Title: Protein inventory of thawed cryopreserved human hepatocytes (rows 1–476 of 5236)

Cryopreserved human hepatocytes were analysed after thawing, with all post-thaw samples combined into one inventory. Freezing and thawing impose cellular stress that can erode the cells' differentiated phenotype. The study tested whether brief treatment with the pan-caspase inhibitor Z-VAD-FMK, which blocks apoptosis, could restore attachment and function.

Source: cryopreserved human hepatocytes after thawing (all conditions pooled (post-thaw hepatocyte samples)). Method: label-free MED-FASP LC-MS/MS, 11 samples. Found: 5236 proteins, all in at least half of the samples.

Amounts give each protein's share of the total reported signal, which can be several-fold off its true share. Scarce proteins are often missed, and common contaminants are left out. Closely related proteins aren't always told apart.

CPS1  46000 ppm
CES1  12000 ppm
ACTB/ACTG1  9700 ppm
ALDH2  8800 ppm
HSPD1  8800 ppm
GLUD1  8600 ppm
KRT8  7900 ppm
ADH1B  7600 ppm
EPHX1  7400 ppm
HMGCS2  7300 ppm
P4HB  6600 ppm
AGXT  6100 ppm
ATP5F1A  6100 ppm
KRT18  5900 ppm
EHHADH  5900 ppm
ATP5F1B  5900 ppm
ALDH4A1  5800 ppm
ACSL1  5700 ppm
HSP90B1  5500 ppm
ALDH6A1  5300 ppm
ACAA2  5300 ppm
HADHA  5100 ppm
NNT  5000 ppm
HSD17B4  5000 ppm
PC  5000 ppm
ECHS1  4700 ppm
ABAT  4700 ppm
DCXR  4600 ppm
CAT  4600 ppm
GSTA2  4500 ppm
HSPA5  4300 ppm
ALDOB  4300 ppm
GATM  4300 ppm
ACAT1  4200 ppm
PDIA4  4100 ppm
SPTAN1  4000 ppm
MYH9  4000 ppm
OTC  3800 ppm
HSPA9  3700 ppm
PLEC  3700 ppm
SCP2  3600 ppm
DECR1  3500 ppm
ADH4  3500 ppm
HADHB  3400 ppm
ALB  3400 ppm
PDIA3  3400 ppm
MTTP  3300 ppm
IDH2  3300 ppm
ETFB  3300 ppm
GOT2  3300 ppm
ETFA  3200 ppm
H4C1  3200 ppm
PCK2  3200 ppm
SLC25A13  3100 ppm
MTHFD1  3100 ppm
H3C1/H3-3A/H3C15/…  3000 ppm
RPN1  2900 ppm
IQGAP2  2900 ppm
SPTBN1  2800 ppm
TST  2800 ppm
MAOB  2800 ppm
HSPE1  2800 ppm
CALR  2800 ppm
GLYAT  2800 ppm
ASS1  2800 ppm
BHMT  2700 ppm
RRBP1  2700 ppm
UGT2B7  2700 ppm
FABP1  2700 ppm
H2BC12/H2BC4/H2BC9/…  2600 ppm
ACADVL  2600 ppm
AIFM1  2600 ppm
ACSM2B  2600 ppm
GANAB  2600 ppm
FH  2600 ppm
ACADSB  2600 ppm
FMO3  2500 ppm
HAO1  2500 ppm
AHNAK  2500 ppm
ACAA1  2400 ppm
SLC25A6  2400 ppm
HADH  2400 ppm
CTSD  2400 ppm
EEF1A1/EEF1A1P5  2400 ppm
UGT2B15  2400 ppm
ACTN4  2400 ppm
ACADS  2300 ppm
UGP2  2300 ppm
FLNB  2300 ppm
ALDH7A1  2300 ppm
SUCLG2  2300 ppm
FASN  2300 ppm
ACO2  2200 ppm
GLDC  2200 ppm
ALDH1A1  2200 ppm
ANXA6  2200 ppm
CANX  2100 ppm
AGL  2100 ppm
UGT2B4  2100 ppm
RDH16  2100 ppm
PYGL  2100 ppm
LMNA  2100 ppm
UGT1A6  2100 ppm
CRYZ  2100 ppm
ACOX2  2000 ppm
HSD17B10  2000 ppm
SLC27A5  2000 ppm
MMUT  2000 ppm
ECH1  2000 ppm
CYP2C8  2000 ppm
SOD2  1900 ppm
SARDH  1900 ppm
DMGDH  1900 ppm
MDH2  1900 ppm
POR  1800 ppm
PPIB  1800 ppm
SDHA  1800 ppm
PHB2  1800 ppm
ACADM  1800 ppm
SHMT2  1800 ppm
HNRNPM  1800 ppm
ETFDH  1800 ppm
LRPPRC  1700 ppm
MTCH2  1700 ppm
GRHPR  1700 ppm
H2AC18/H2AC20/H2AC7/…  1700 ppm
CYP2A6  1700 ppm
GAPDH  1700 ppm
HBB  1700 ppm
RPN2  1700 ppm
HSD11B1  1700 ppm
HMGCL  1700 ppm
HSPA8  1700 ppm
TUFM  1700 ppm
ALDH5A1  1600 ppm
AOX1  1600 ppm
IVD  1600 ppm
PHB1  1600 ppm
ALDH1L1  1600 ppm
NADK2  1500 ppm
PGM1  1500 ppm
GATD3  1500 ppm
AASS  1500 ppm
MPST  1500 ppm
HIBCH  1500 ppm
ATP1A1  1500 ppm
ACOT1  1400 ppm
CYP1A2  1400 ppm
CES2  1400 ppm
CPT2  1400 ppm
UQCRC2  1400 ppm
H1-0  1400 ppm
PIPOX  1400 ppm
BDH1  1400 ppm
FTCD  1400 ppm
VDAC1  1400 ppm
ATP5PB  1400 ppm
BAAT  1400 ppm
AK2  1300 ppm
HNRNPA1/HNRNPA1L2  1300 ppm
HSD17B13  1300 ppm
MTARC2  1300 ppm
SFXN1  1300 ppm
HSD17B6  1300 ppm
PDIA6  1300 ppm
HSP90AA1  1300 ppm
UBB/RPS27A/UBA52  1300 ppm
TKFC  1300 ppm
MAOA  1300 ppm
ALDH3A2  1300 ppm
GSTK1  1300 ppm
PRDX1  1300 ppm
ATP5F1C  1300 ppm
PEBP1  1300 ppm
AK3  1200 ppm
ATP5PO  1200 ppm
NDUFS1  1200 ppm
CYP4F3  1200 ppm
SLC25A3  1200 ppm
HNRNPA2B1  1200 ppm
NIPSNAP1  1200 ppm
C3  1200 ppm
HP  1200 ppm
SUCLG1  1200 ppm
UGT2B10  1200 ppm
HBA1  1200 ppm
SORD  1200 ppm
DSP  1200 ppm
SLC27A2  1200 ppm
FMO5  1200 ppm
CRAT  1100 ppm
CYB5A  1100 ppm
PRDX6  1100 ppm
CYP27A1  1100 ppm
IMMT  1100 ppm
ACAD11  1100 ppm
ARG1  1100 ppm
AK4  1100 ppm
HPD  1100 ppm
SLC25A20  1100 ppm
LDHA  1100 ppm
AKR1C3  1100 ppm
ALDH9A1  1100 ppm
CYP4A11  1100 ppm
H1-2  1100 ppm
DHRS4  1100 ppm
PGRMC1  1100 ppm
HYOU1  1100 ppm
SELENBP1  1100 ppm
CYP8B1  1000 ppm
TPI1  1000 ppm
CLTC  1000 ppm
PRDX3  1000 ppm
ENO1  1000 ppm
UQCRC1  1000 ppm
PECR  1000 ppm
MT-CO2  1000 ppm
FBP1  1000 ppm
ATP5PD  1000 ppm
ECI2  1000 ppm
STOM  1000 ppm
SERPINA1  1000 ppm
ADH1C  1000 ppm
APMAP  990 ppm
MCCC2  990 ppm
PRKCSH  980 ppm
ACY1  980 ppm
IDH1  980 ppm
TF  980 ppm
ECI1  970 ppm
NCL  950 ppm
SLC25A1  950 ppm
SDHB  950 ppm
ACOX1  950 ppm
LONP1  940 ppm
ATP2A2  920 ppm
COX4I1  920 ppm
FTH1  910 ppm
PTGR1  910 ppm
NPM1  910 ppm
HSPA1B/HSPA1A  910 ppm
HSDL2  900 ppm
ASL  900 ppm
TUBA1B/TUBA1A  900 ppm
PGK1  900 ppm
SCCPDH  890 ppm
CMBL  880 ppm
PRKDC  880 ppm
SND1  870 ppm
PCCB  870 ppm
C4B  870 ppm
EEF2  860 ppm
ECHDC2  860 ppm
STT3A  850 ppm
YWHAE  850 ppm
CYB5R3  840 ppm
RPLP0/RPLP0P6  830 ppm
PCCA  820 ppm
CYP2E1  820 ppm
COX6C  820 ppm
CYP2C19  810 ppm
LARS1  810 ppm
RPS3A  810 ppm
VCP  810 ppm
AKR1A1  800 ppm
CYP3A4  800 ppm
ACOT13  800 ppm
ALDH1B1  800 ppm
EPHX2  800 ppm
CBR1  800 ppm
SULT1A1  800 ppm
CYP2C9  800 ppm
RPL3  790 ppm
HNRNPK  790 ppm
OGDHL  790 ppm
ACSS3  790 ppm
ATP5MG  780 ppm
HDLBP  780 ppm
DBT  780 ppm
KHK  770 ppm
REEP6  770 ppm
RPS9  770 ppm
GOT1  770 ppm
FGA  760 ppm
RPL19  760 ppm
DLD  740 ppm
CPT1A  740 ppm
B4DLN1 (Mitochondrial dicarboxylate carrier)  740 ppm
GSTO1  730 ppm
SQOR  730 ppm
HNRNPU  730 ppm
AGMAT  730 ppm
COX5A  730 ppm
FAH  730 ppm
HSPB1  720 ppm
FTL  720 ppm
MYO1B  720 ppm
SPTBN2  710 ppm
CA2  710 ppm
SPRYD4  710 ppm
ALDH8A1  710 ppm
MAT1A  710 ppm
SLC25A11  710 ppm
RPL8  700 ppm
SLC2A2  700 ppm
ADH6  700 ppm
H6PD  700 ppm
LMAN1  690 ppm
VDAC2  690 ppm
COX5B  680 ppm
ACSL5  680 ppm
CTNNA1  680 ppm
RPS4X  680 ppm
CCT5  680 ppm
BCAP31  680 ppm
CYCS  680 ppm
RIDA  670 ppm
DLST  670 ppm
NDUFA9  660 ppm
SEC61A1  660 ppm
RPS2  650 ppm
ACSM3  650 ppm
RPL7A  650 ppm
TECR  650 ppm
RPS3  650 ppm
APOE  650 ppm
PHGDH  650 ppm
HAGH  650 ppm
SOD1  640 ppm
HIBADH  640 ppm
RPL4  640 ppm
PDIA5  630 ppm
EZR  630 ppm
SULT2A1  630 ppm
GPI  630 ppm
SLC25A5  630 ppm
TMT1A  630 ppm
TRAP1  630 ppm
TGM2  620 ppm
ABCD3  620 ppm
AADAC  620 ppm
ERP29  610 ppm
PON1  610 ppm
UQCRFS1/UQCRFS1P1  610 ppm
UGT1A4/UGT1A5  610 ppm
KMO  610 ppm
CALM1  610 ppm
LAP3  610 ppm
ATP5ME  600 ppm
TUBB2A/TUBB2B  600 ppm
PRDX5  600 ppm
RPL15  600 ppm
GCDH  600 ppm
AKR1D1  600 ppm
RPL7  600 ppm
BLVRB  600 ppm
NME2/NME2P1  590 ppm
ACSM5  590 ppm
ANPEP  590 ppm
RPL13  590 ppm
TMT1B  590 ppm
LMNB1  590 ppm
SFPQ  590 ppm
HSP90AB1  580 ppm
CTNND1  580 ppm
HNRNPH1  580 ppm
RPL5  580 ppm
UGGT1  580 ppm
ECHDC3  580 ppm
PON3  580 ppm
AHCY  570 ppm
EBP  570 ppm
CYP2D6  570 ppm
MYH14  570 ppm
UROC1  570 ppm
PFN1  570 ppm
DHTKD1  570 ppm
MOGS  560 ppm
RPSA  560 ppm
DDOST  560 ppm
UGDH  560 ppm
PRDX4  560 ppm
DDT/DDTL  550 ppm
RPL18  550 ppm
DHX9  540 ppm
ENTPD5  540 ppm
CALD1  530 ppm
GPT  530 ppm
FIS1  530 ppm
SHMT1  530 ppm
ERLIN2  530 ppm
PSME1  520 ppm
OCIAD1  520 ppm
RPL26  520 ppm
PABPC1/PABPC3  520 ppm
TLN1  520 ppm
ACO1  520 ppm
ACTN1  520 ppm
ANXA4  510 ppm
NDUFV1  510 ppm
MCCC1  510 ppm
CS  510 ppm
RPL6  510 ppm
PCYOX1  510 ppm
HSD17B8  500 ppm
MYH10  500 ppm
RPS6  500 ppm
PPL  500 ppm
MLEC  500 ppm
RPL13A  500 ppm
FDXR  500 ppm
AGXT2  490 ppm
FECH  490 ppm
QDPR  490 ppm
LSS  490 ppm
SLCO1B1  490 ppm
DAO  490 ppm
FAHD2A  480 ppm
GPD1  480 ppm
ITPR2  480 ppm
LDHD  480 ppm
RAB1A  470 ppm
ACTC1/ACTA1/ACTG2/…  470 ppm
CTNNB1  470 ppm
TMED2  470 ppm
HSD17B11  470 ppm
ADH5  470 ppm
LMAN2  470 ppm
ANXA2/ANXA2P2  470 ppm
PKLR  470 ppm
XRCC6  460 ppm
HNRNPC  460 ppm
SRPRA  460 ppm
RTN4  460 ppm
PXMP2  460 ppm
PSAP  460 ppm
MPC1  450 ppm
DECR2  450 ppm
CKAP4  450 ppm
EIF4A1  450 ppm
IARS2  440 ppm
GBE1  440 ppm
COX7A2  440 ppm
RACK1  440 ppm
RPS18  440 ppm
SYNCRIP  440 ppm
LRP1  440 ppm
APOA1  440 ppm
EEF1G  440 ppm
HAAO  440 ppm
EEF1D  440 ppm
SUOX  430 ppm
SLC25A15  430 ppm
PPA2  430 ppm
MGST1  430 ppm
ASGR1  430 ppm
NONO  430 ppm
ROCK1  430 ppm
HNRNPA3  430 ppm
FGG  430 ppm
HNRNPL  420 ppm
PTBP1  420 ppm
APOL2  420 ppm
MPC2  420 ppm
XRCC5  420 ppm
SLC37A4  420 ppm
PAH  410 ppm
MT-CO3  410 ppm
PRXL2A  410 ppm
PSME2  410 ppm
HNRNPD  410 ppm
ACAT2  410 ppm
TMEM205  410 ppm
TMED10  410 ppm
GYS2  410 ppm
RBMX  410 ppm

The list is dominated by liver metabolism. It includes the urea cycle enzymes carbamoyl-phosphate synthase 1 and ornithine transcarbamylase, mitochondrial beta-oxidation enzymes (HADHA, HADHB, ECHS1, ACAA2), ketogenic HMG-CoA synthase 2, the secreted protein albumin and microsomal triglyceride transfer protein, which assembles lipoproteins for secretion. Mitochondrial HSP60 and the ER chaperones BiP and endoplasmin are also prominent, which fits the protein-folding load of a secretory cell and may also reflect thaw-related stress.